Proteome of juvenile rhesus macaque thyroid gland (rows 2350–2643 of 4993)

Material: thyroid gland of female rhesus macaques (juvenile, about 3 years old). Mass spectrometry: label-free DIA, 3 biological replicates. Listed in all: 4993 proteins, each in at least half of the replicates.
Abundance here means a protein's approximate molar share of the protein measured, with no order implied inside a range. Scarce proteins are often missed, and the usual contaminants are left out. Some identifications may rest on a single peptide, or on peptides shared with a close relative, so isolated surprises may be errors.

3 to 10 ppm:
{"Gene or accession": "A0A1D5Q131", "Protein": ""}
{"Gene or accession": "A0A1D5Q2M3", "Protein": ""}
{"Gene or accession": "A0A1D5Q4P4", "Protein": ""}
{"Gene or accession": "A0A1D5Q851", "Protein": ""}
{"Gene or accession": "A0A1D5Q8Z6", "Protein": ""}
{"Gene or accession": "A0A1D5Q9H8", "Protein": ""}
{"Gene or accession": "A0A1D5Q9I3", "Protein": ""}
{"Gene or accession": "A0A1D5QB71", "Protein": ""}
{"Gene or accession": "A0A1D5QBY4", "Protein": ""}
{"Gene or accession": "A0A1D5QCP1", "Protein": ""}
{"Gene or accession": "A0A1D5QDD6", "Protein": ""}
{"Gene or accession": "A0A1D5QED4", "Protein": ""}
{"Gene or accession": "A0A1D5QGA7", "Protein": ""}
{"Gene or accession": "A0A1D5QKM8", "Protein": ""}
{"Gene or accession": "A0A1D5QL47", "Protein": ""}
{"Gene or accession": "A0A1D5QMW6", "Protein": ""}
{"Gene or accession": "A0A1D5QNY9", "Protein": ""}
{"Gene or accession": "A0A1D5QQ60", "Protein": ""}
{"Gene or accession": "A0A1D5QRK1", "Protein": ""}
{"Gene or accession": "A0A1D5QU76", "Protein": "Enolase-phosphatase 1"}
{"Gene or accession": "A0A1D5QYN4", "Protein": ""}
{"Gene or accession": "A0A1D5R0G3", "Protein": ""}
{"Gene or accession": "A0A1D5R2M3", "Protein": ""}
{"Gene or accession": "A0A1D5R6A0", "Protein": ""}
{"Gene or accession": "A0A1D5R6H8", "Protein": ""}
{"Gene or accession": "A0A1D5R848", "Protein": ""}
{"Gene or accession": "A0A1D5RD96", "Protein": ""}
{"Gene or accession": "A0A1D5RDF7", "Protein": ""}
{"Gene or accession": "A0A1D5RGD0", "Protein": ""}
{"Gene or accession": "A0A1D5RHF5", "Protein": ""}
{"Gene or accession": "A0A1D5RJ26", "Protein": ""}
{"Gene or accession": "A1BG", "Protein": "Alpha-1-B glycoprotein"}
{"Gene or accession": "A8CZ27", "Protein": "Coagulation factor IX"}
{"Gene or accession": "ABHD11", "Protein": "sn-1-specific diacylglycerol lipase ABHD11"}
{"Gene or accession": "ACAD11", "Protein": "Acyl-CoA dehydrogenase family member 11"}
{"Gene or accession": "ACBD3", "Protein": "Golgi resident protein GCP60"}
{"Gene or accession": "ACP5", "Protein": "Tartrate-resistant acid phosphatase type 5"}
{"Gene or accession": "AGO1", "Protein": "Protein argonaute-1"}
{"Gene or accession": "AGR3", "Protein": "Anterior gradient 3, protein disulphide isomerase family member"}
{"Gene or accession": "AHNAK2", "Protein": "Protein AHNAK2"}
{"Gene or accession": "ANKDD1A", "Protein": "Ankyrin repeat and death domain containing 1A"}
{"Gene or accession": "ANKFY1", "Protein": "Rabankyrin-5"}
{"Gene or accession": "AP3B1", "Protein": "AP-3 complex subunit beta"}
{"Gene or accession": "APLP2", "Protein": "Amyloid beta precursor like protein 2"}
{"Gene or accession": "ARF5", "Protein": "ADP-ribosylation factor"}
{"Gene or accession": "ARFIP1", "Protein": "ADP ribosylation factor interacting protein 1"}
{"Gene or accession": "ARHGEF2", "Protein": "Rho guanine nucleotide exchange factor 2"}
{"Gene or accession": "ARL2", "Protein": "ADP-ribosylation factor-like protein 2"}
{"Gene or accession": "ATP6V1E1", "Protein": "ATPase H+ transporting V1 subunit E1"}
{"Gene or accession": "AZU1", "Protein": "Azurocidin"}
{"Gene or accession": "BCAT2", "Protein": "Branched-chain-amino-acid aminotransferase"}
{"Gene or accession": "BLOC1S3", "Protein": "Biogenesis of lysosome-related organelles complex 1 subunit 3"}
{"Gene or accession": "BOLA2", "Protein": "BolA-like protein 2"}
{"Gene or accession": "BTF3", "Protein": "Transcription factor BTF3"}
{"Gene or accession": "BZW1", "Protein": "Basic leucine zipper and W2 domains 1"}
{"Gene or accession": "BZW2", "Protein": "eIF5-mimic protein 1"}
{"Gene or accession": "C14H11orf68", "Protein": "Basophilic leukemia-expressed protein Bles03"}
{"Gene or accession": "C1H1orf50", "Protein": "Chromosome 1 C1orf50 homolog"}
{"Gene or accession": "C1R", "Protein": "Complement C1r subcomponent"}
{"Gene or accession": "C20H16orf89", "Protein": "Chromosome 20 C16orf89 homolog"}
{"Gene or accession": "C7", "Protein": "Complement component C7"}
{"Gene or accession": "CAD", "Protein": "Carbamoyl-phosphate synthetase 2, aspartate transcarbamylase, and dihydroorotase"}
{"Gene or accession": "CAMP", "Protein": "Cathelicidin antimicrobial peptide"}
{"Gene or accession": "CASC4", "Protein": "Protein GOLM2"}
{"Gene or accession": "CCAR1", "Protein": "Cell division cycle and apoptosis regulator protein 1"}
{"Gene or accession": "CD163", "Protein": "Scavenger receptor cysteine-rich type 1 protein M130"}
{"Gene or accession": "CD200", "Protein": "OX-2 membrane glycoprotein"}
{"Gene or accession": "CDK5RAP3", "Protein": "CDK5 regulatory subunit-associated protein 3"}
{"Gene or accession": "CFDP1", "Protein": "Craniofacial development protein 1"}
{"Gene or accession": "CHCHD7", "Protein": "Coiled-coil-helix-coiled-coil-helix domain-containing protein 7"}
{"Gene or accession": "CHD4", "Protein": "Chromodomain-helicase-DNA-binding protein 4"}
{"Gene or accession": "CLIC2", "Protein": "Chloride intracellular channel protein 2"}
{"Gene or accession": "CLIC3", "Protein": "Chloride intracellular channel protein"}
{"Gene or accession": "CLPP", "Protein": "ATP-dependent Clp protease proteolytic subunit"}
{"Gene or accession": "COPS6", "Protein": "COP9 signalosome complex subunit 6"}
{"Gene or accession": "COPS7A", "Protein": "COP9 signalosome complex subunit 7a"}
{"Gene or accession": "COPS8", "Protein": "COP9 signalosome complex subunit 8"}
{"Gene or accession": "CORO1A", "Protein": "Coronin"}
{"Gene or accession": "CPSF6", "Protein": "Cleavage and polyadenylation specificity factor subunit 6"}
{"Gene or accession": "CRYAA", "Protein": "Alpha-crystallin A chain"}
{"Gene or accession": "CSTF2", "Protein": "Cleavage stimulation factor subunit 2"}
{"Gene or accession": "CTPS2", "Protein": "CTP synthase"}
{"Gene or accession": "CYSTM1", "Protein": "Cysteine-rich and transmembrane domain-containing protein 1"}
{"Gene or accession": "DDX46", "Protein": "Probable ATP-dependent RNA helicase DDX46"}
{"Gene or accession": "DHRS11", "Protein": "Dehydrogenase/reductase SDR family member 11"}
{"Gene or accession": "DOCK11", "Protein": "Dedicator of cytokinesis 11"}
{"Gene or accession": "DRG1", "Protein": "Developmentally regulated GTP binding protein 1"}
{"Gene or accession": "DSC2", "Protein": "Desmocollin 2"}
{"Gene or accession": "DYNLT3", "Protein": "Dynein light chain Tctex-type 3"}
{"Gene or accession": "EBNA1BP2", "Protein": "rRNA-processing protein EBP2"}
{"Gene or accession": "ECI2", "Protein": "Delta(3)-Delta(2)-enoyl-CoA isomerase"}
{"Gene or accession": "EGK_00225", "Protein": "Serine/threonine-protein kinase mTOR"}
{"Gene or accession": "EGK_00315", "Protein": "MICOS complex subunit MIC10"}
{"Gene or accession": "EGK_01830", "Protein": "Complement factor H"}
{"Gene or accession": "EGK_01855", "Protein": "Niban 1/2/3 domain-containing protein"}
{"Gene or accession": "EGK_02507", "Protein": "Parotid secretory protein"}
{"Gene or accession": "EGK_02521", "Protein": "GDP-fucose protein O-fucosyltransferase 1"}
{"Gene or accession": "EGK_03638", "Protein": "LIM zinc-binding domain-containing protein"}
{"Gene or accession": "EGK_05469", "Protein": "Mannosyl-oligosaccharide glucosidase"}
{"Gene or accession": "EGK_05904", "Protein": "Large ribosomal subunit protein bL21m"}
{"Gene or accession": "EGK_06591", "Protein": "Alpha-aminoadipic semialdehyde dehydrogenase"}
{"Gene or accession": "EGK_08529", "Protein": "ABC-type glutathione-S-conjugate transporter"}
{"Gene or accession": "EGK_08755", "Protein": "Cytochrome c oxidase assembly factor 3"}
{"Gene or accession": "EGK_09087", "Protein": "Actin, cytoplasmic 1"}
{"Gene or accession": "EGK_09508", "Protein": "Tubulin beta chain"}
{"Gene or accession": "EGK_10732", "Protein": "Translocase of outer mitochondrial membrane 40"}
{"Gene or accession": "EGK_12465", "Protein": "Periplakin"}
{"Gene or accession": "EGK_12965", "Protein": "AP-1 complex subunit gamma"}
{"Gene or accession": "EGK_13448", "Protein": "WD repeat domain phosphoinositide-interacting protein 2"}
{"Gene or accession": "EGK_14672", "Protein": "ATP-binding cassette sub-family F member 1"}
{"Gene or accession": "EGK_15245", "Protein": "Nesprin-1"}
{"Gene or accession": "EGK_18054", "Protein": "Importin N-terminal domain-containing protein"}
{"Gene or accession": "EGK_18134", "Protein": "C-type lectin domain family 14 member A"}
{"Gene or accession": "EGK_18257", "Protein": "Cell cycle control protein"}
{"Gene or accession": "EGK_18338", "Protein": "Tetratricopeptide repeat protein 9A"}
{"Gene or accession": "EGK_18478", "Protein": "Chromogranin-A"}
{"Gene or accession": "EGK_18661", "Protein": "Mammalian defensins domain-containing protein"}
{"Gene or accession": "EGK_19037", "Protein": "RPE-spondin"}
{"Gene or accession": "EGK_19348", "Protein": "Epiplakin"}
{"Gene or accession": "EGK_20188", "Protein": "Dihydropyrimidinase-related protein 4"}
{"Gene or accession": "EGK_21395", "Protein": "Ig-like domain-containing protein"}
{"Gene or accession": "ELANE", "Protein": "Elastase, neutrophil expressed"}
{"Gene or accession": "ELMO1", "Protein": "Engulfment and cell motility 1"}
{"Gene or accession": "EPHX2", "Protein": "Bifunctional epoxide hydrolase 2"}
{"Gene or accession": "ERICH4", "Protein": "2-oxoisovalerate dehydrogenase subunit alpha"}
{"Gene or accession": "EXTL2", "Protein": "Exostosin-like 2"}
{"Gene or accession": "F6QFM9", "Protein": ""}
{"Gene or accession": "F6RD69", "Protein": ""}
{"Gene or accession": "F6S2N2", "Protein": ""}
{"Gene or accession": "F6W8L6", "Protein": ""}
{"Gene or accession": "F6WJ86", "Protein": ""}
{"Gene or accession": "F6WN61", "Protein": ""}
{"Gene or accession": "F6Y5F5", "Protein": ""}
{"Gene or accession": "F6YMX6", "Protein": ""}
{"Gene or accession": "F6ZZM5", "Protein": ""}
{"Gene or accession": "F7AGN0", "Protein": ""}
{"Gene or accession": "F7BA16", "Protein": ""}
{"Gene or accession": "F7CYX8", "Protein": ""}
{"Gene or accession": "F7EBS1", "Protein": ""}
{"Gene or accession": "F7GKI2", "Protein": ""}
{"Gene or accession": "F7GWU2", "Protein": ""}
{"Gene or accession": "F7GXK2", "Protein": ""}
{"Gene or accession": "F7H0R2", "Protein": ""}
{"Gene or accession": "F7HKR1", "Protein": ""}
{"Gene or accession": "F7HS46", "Protein": ""}
{"Gene or accession": "FADD", "Protein": "FAS-associated death domain protein"}
{"Gene or accession": "FAM162A", "Protein": "Protein FAM162A"}
{"Gene or accession": "FAM169A", "Protein": "Family with sequence similarity 169 member A"}
{"Gene or accession": "FBXL7", "Protein": "F-box/LRR-repeat protein 7"}
{"Gene or accession": "FECH", "Protein": "Ferrochelatase"}
{"Gene or accession": "FLRT1", "Protein": "Leucine-rich repeat transmembrane protein FLRT1"}
{"Gene or accession": "G7N397", "Protein": ""}
{"Gene or accession": "G7NEN3", "Protein": ""}
{"Gene or accession": "GAPVD1", "Protein": "GTPase-activating protein and VPS9 domain-containing protein 1"}
{"Gene or accession": "GART", "Protein": "Trifunctional purine biosynthetic protein adenosine-3"}
{"Gene or accession": "GNB4", "Protein": "G protein subunit beta 4"}
{"Gene or accession": "GNG7", "Protein": "Guanine nucleotide-binding protein subunit gamma"}
{"Gene or accession": "GOLPH3", "Protein": "Golgi phosphoprotein 3"}
{"Gene or accession": "GON7", "Protein": "GON7 subunit of KEOPS complex"}
{"Gene or accession": "GOSR1", "Protein": "Golgi SNAP receptor complex member 1"}
{"Gene or accession": "GPM6B", "Protein": "Glycoprotein M6B"}
{"Gene or accession": "GPS1", "Protein": "COP9 signalosome complex subunit 1"}
{"Gene or accession": "GRPEL1", "Protein": "GrpE protein homolog"}
{"Gene or accession": "GUCY1A1", "Protein": "Guanylate cyclase soluble subunit alpha-1"}
{"Gene or accession": "H9ENV5", "Protein": ""}
{"Gene or accession": "H9EUW3", "Protein": ""}
{"Gene or accession": "H9FPF5", "Protein": ""}
{"Gene or accession": "HTATSF1", "Protein": "17S U2 SnRNP complex component HTATSF1"}
{"Gene or accession": "HUWE1", "Protein": "E3 ubiquitin-protein ligase HUWE1"}
{"Gene or accession": "ICMT", "Protein": "Protein-S-isoprenylcysteine O-methyltransferase"}
{"Gene or accession": "IFT122", "Protein": "Intraflagellar transport protein 122 homolog"}
{"Gene or accession": "ILVBL", "Protein": "2-hydroxyacyl-CoA lyase 2"}
{"Gene or accession": "ISCA2", "Protein": "Iron-sulfur cluster assembly 2 homolog, mitochondrial"}
{"Gene or accession": "ITFG1", "Protein": "Integrin alpha FG-GAP repeat containing 1"}
{"Gene or accession": "ITGA5", "Protein": "Integrin alpha-5"}
{"Gene or accession": "KIAA1217", "Protein": "Sickle tail protein homolog isoform 1"}
{"Gene or accession": "KIAA2013", "Protein": "KIAA2013"}
{"Gene or accession": "KPNA3", "Protein": "Importin subunit alpha"}
{"Gene or accession": "LEMD3", "Protein": "Inner nuclear membrane protein Man1"}
{"Gene or accession": "LIMD1", "Protein": "LIM domain-containing protein 1"}
{"Gene or accession": "LIPA", "Protein": "Lipase"}
{"Gene or accession": "LOC702125", "Protein": "AAA+ ATPase domain-containing protein"}
{"Gene or accession": "LOC714226", "Protein": "Uncharacterized protein"}
{"Gene or accession": "LOC715687", "Protein": "Phosphoserine phosphatase"}
{"Gene or accession": "LOC717595", "Protein": "Metaxin-1"}
{"Gene or accession": "LOC722485", "Protein": "Aldo-keto reductase family 1 member C8"}
{"Gene or accession": "LRG1", "Protein": "Leucine rich alpha-2-glycoprotein 1"}
{"Gene or accession": "LRRC57", "Protein": "Leucine-rich repeat-containing protein 57"}
{"Gene or accession": "LYZF1", "Protein": "Lysozyme C"}
{"Gene or accession": "MACF1", "Protein": "Microtubule-actin cross-linking factor 1 isoform a"}
{"Gene or accession": "MAP2", "Protein": "Microtubule-associated protein"}
{"Gene or accession": "MBL1", "Protein": "Mannose-binding protein C"}
{"Gene or accession": "MGAT1", "Protein": "Alpha-1,3-mannosyl-glycoprotein 2-beta-N-acetylglucosaminyltransferase"}
{"Gene or accession": "MGMT", "Protein": "Methylated-DNA--protein-cysteine methyltransferase"}
{"Gene or accession": "MLYCD", "Protein": "Malonyl-CoA decarboxylase, mitochondrial"}
{"Gene or accession": "MRPL17", "Protein": "Large ribosomal subunit protein bL17m"}
{"Gene or accession": "MRPS23", "Protein": "Small ribosomal subunit protein mS23"}
{"Gene or accession": "MSH6", "Protein": "DNA mismatch repair protein"}
{"Gene or accession": "MTA2", "Protein": "Metastasis associated 1 family member 2"}
{"Gene or accession": "MTAP", "Protein": "S-methyl-5'-thioadenosine phosphorylase"}
{"Gene or accession": "MX1", "Protein": "Interferon-induced GTP-binding protein Mx1"}
{"Gene or accession": "MYH4", "Protein": "Myosin heavy chain 4"}
{"Gene or accession": "MYO1B", "Protein": "Unconventional myosin-Ib"}
{"Gene or accession": "MYO6", "Protein": "Unconventional myosin-VI"}
{"Gene or accession": "NCSTN", "Protein": "Nicastrin"}
{"Gene or accession": "ND6", "Protein": "NADH-ubiquinone oxidoreductase chain 6"}
{"Gene or accession": "NDUFB3", "Protein": "NADH dehydrogenase [ubiquinone] 1 beta subcomplex subunit 3"}
{"Gene or accession": "NDUFB6", "Protein": "NADH dehydrogenase [ubiquinone] 1 beta subcomplex subunit 6"}
{"Gene or accession": "NENF", "Protein": "Neudesin"}
{"Gene or accession": "NFIA", "Protein": "Nuclear factor 1"}
{"Gene or accession": "NHP2", "Protein": "H/ACA ribonucleoprotein complex subunit 2"}
{"Gene or accession": "NIBAN2", "Protein": "Protein Niban 2"}
{"Gene or accession": "OAS3", "Protein": "2'-5'-oligoadenylate synthase 3"}
{"Gene or accession": "OLFML3", "Protein": "Homeodomain interacting protein kinase 1"}
{"Gene or accession": "OPA1", "Protein": "Dynamin-like GTPase OPA1, mitochondrial"}
{"Gene or accession": "OPA3", "Protein": "Optic atrophy 3 protein isoform b"}
{"Gene or accession": "OSTF1", "Protein": "Osteoclast-stimulating factor 1"}
{"Gene or accession": "PAM", "Protein": "Peptidylglycine alpha-amidating monooxygenase"}
{"Gene or accession": "PBXIP1", "Protein": "Pre-B-cell leukemia transcription factor-interacting protein 1"}
{"Gene or accession": "PCDH1", "Protein": "Protocadherin 1"}
{"Gene or accession": "PCK2", "Protein": "Phosphoenolpyruvate carboxykinase [GTP], mitochondrial"}
{"Gene or accession": "PFDN2", "Protein": "Prefoldin subunit 2"}
{"Gene or accession": "PLA2G15", "Protein": "Lysosomal phospholipase A and acyltransferase"}
{"Gene or accession": "PMM2", "Protein": "Phosphomannomutase"}
{"Gene or accession": "PNN", "Protein": "Pinin"}
{"Gene or accession": "PODN", "Protein": "Podocan"}
{"Gene or accession": "PON2", "Protein": "Paraoxonase"}
{"Gene or accession": "PPFIBP1", "Protein": "PPFIA binding protein 1"}
{"Gene or accession": "PPM1A", "Protein": "Protein phosphatase 1A"}
{"Gene or accession": "PPME1", "Protein": "Protein phosphatase methylesterase 1"}
{"Gene or accession": "PPP5C", "Protein": "Serine/threonine-protein phosphatase"}
{"Gene or accession": "PRPS1", "Protein": "Ribose-phosphate pyrophosphokinase 1"}
{"Gene or accession": "PRSS22", "Protein": "Serine protease 22"}
{"Gene or accession": "PSMD12", "Protein": "26S proteasome non-ATPase regulatory subunit 12"}
{"Gene or accession": "PSMD13", "Protein": "26S proteasome non-ATPase regulatory subunit 13"}
{"Gene or accession": "PTBP3", "Protein": "Polypyrimidine tract-binding protein 3"}
{"Gene or accession": "PTCD2", "Protein": "Pentatricopeptide repeat-containing protein 2, mitochondrial"}
{"Gene or accession": "PTP4A2", "Protein": "protein-tyrosine-phosphatase"}
{"Gene or accession": "PTPN23", "Protein": "Tyrosine-protein phosphatase non-receptor type 23"}
{"Gene or accession": "PTPRG", "Protein": "Receptor-type tyrosine-protein phosphatase gamma"}
{"Gene or accession": "PYCARD", "Protein": "Apoptosis-associated speck-like protein containing a CARD"}
{"Gene or accession": "PYCR2", "Protein": "Pyrroline-5-carboxylate reductase"}
{"Gene or accession": "QPRT", "Protein": "Nicotinate-nucleotide pyrophosphorylase [carboxylating]"}
{"Gene or accession": "RAB22A", "Protein": "RAB22A, member RAS onco family"}
{"Gene or accession": "RAB3D", "Protein": "Ras-related protein Rab-3"}
{"Gene or accession": "RAB9A", "Protein": "small monomeric GTPase"}
{"Gene or accession": "RABIF", "Protein": "Guanine nucleotide exchange factor MSS4"}
{"Gene or accession": "RAP1GAP", "Protein": "RAP1 GTPase activating protein"}
{"Gene or accession": "RASSF1", "Protein": "Ras association domain-containing protein 1"}
{"Gene or accession": "RBBP5", "Protein": "Retinoblastoma-binding protein 5"}
{"Gene or accession": "RBKS", "Protein": "Ribokinase"}
{"Gene or accession": "RBM10", "Protein": "RNA binding motif protein 10"}
{"Gene or accession": "RBM25", "Protein": "RNA-binding protein 25"}
{"Gene or accession": "RCN2", "Protein": "Reticulocalbin-3"}
{"Gene or accession": "RILPL1", "Protein": "RILP-like protein 1"}
{"Gene or accession": "RPA2", "Protein": "Replication protein A 32 kDa subunit"}
{"Gene or accession": "RPRD1B", "Protein": "Regulation of nuclear pre-mRNA domain-containing protein"}
{"Gene or accession": "RPS6KA2", "Protein": "Ribosomal protein S6 kinase"}
{"Gene or accession": "RSL1D1", "Protein": "Ribosomal L1 domain-containing protein 1"}
{"Gene or accession": "S100A8", "Protein": "Protein S100"}
{"Gene or accession": "SCRN1", "Protein": "Secernin-1 isoform a"}
{"Gene or accession": "SEC23A", "Protein": "Protein transport protein SEC23"}
{"Gene or accession": "SEC24D", "Protein": "SEC24 homolog D, COPII coat complex component"}
{"Gene or accession": "SERPINA6", "Protein": "Corticosteroid-binding globulin"}
{"Gene or accession": "SHOC2", "Protein": "Leucine-rich repeat protein SHOC-2"}
{"Gene or accession": "SKIC2", "Protein": "Superkiller complex protein 2"}
{"Gene or accession": "SLC26A2", "Protein": "Sulfate transporter"}
{"Gene or accession": "SLC27A1", "Protein": "Arachidonate--CoA ligase"}
{"Gene or accession": "SLC33A1", "Protein": "Acetyl-coenzyme A transporter 1"}
{"Gene or accession": "SLC38A10", "Protein": "Solute carrier family 38 member 10"}
{"Gene or accession": "SMTN", "Protein": "Smoothelin"}
{"Gene or accession": "SNRPB2", "Protein": "Small nuclear ribonucleoprotein polypeptide B2"}
{"Gene or accession": "SPG21", "Protein": "Maspardin"}
{"Gene or accession": "SPNS1", "Protein": "Protein spinster homolog 1"}
{"Gene or accession": "SRPX", "Protein": "Sushi repeat containing protein X-linked"}
{"Gene or accession": "STAR", "Protein": "U6 snRNA-associated Sm-like protein LSm1"}
{"Gene or accession": "STAT5A", "Protein": "Signal transducer and activator of transcription"}
{"Gene or accession": "SUN1", "Protein": "Sad1 and UNC84 domain containing 1"}
{"Gene or accession": "SUPT16H", "Protein": "FACT complex subunit"}
{"Gene or accession": "THEM6", "Protein": "Protein THEM6"}
{"Gene or accession": "TM7SF2", "Protein": "Delta(14)-sterol reductase TM7SF2"}
{"Gene or accession": "TMCO1", "Protein": "Calcium load-activated calcium channel"}
{"Gene or accession": "TMED1", "Protein": "Transmembrane p24 trafficking protein 1"}
{"Gene or accession": "TMEM11", "Protein": "Transmembrane protein 11"}
{"Gene or accession": "TMEM70", "Protein": "Transmembrane protein 70"}
{"Gene or accession": "TOMM22", "Protein": "Mitochondrial import receptor subunit TOM22 homolog"}
{"Gene or accession": "TOMM5", "Protein": "Mitochondrial import receptor subunit TOM5 homolog isoform 1"}
{"Gene or accession": "TOP2B", "Protein": "DNA topoisomerase 2"}
{"Gene or accession": "TOR1AIP2", "Protein": "Torsin A interacting protein 2"}
{"Gene or accession": "U2AF1", "Protein": "U2 small nuclear RNA auxiliary factor 1"}
{"Gene or accession": "USP9X", "Protein": "ubiquitinyl hydrolase 1"}
{"Gene or accession": "VPS24", "Protein": "Charged multivesicular body protein 3 isoform 1"}
{"Gene or accession": "WFS1", "Protein": "Wolframin"}
{"Gene or accession": "ZADH2", "Protein": "15-oxoprostaglandin 13-reductase"}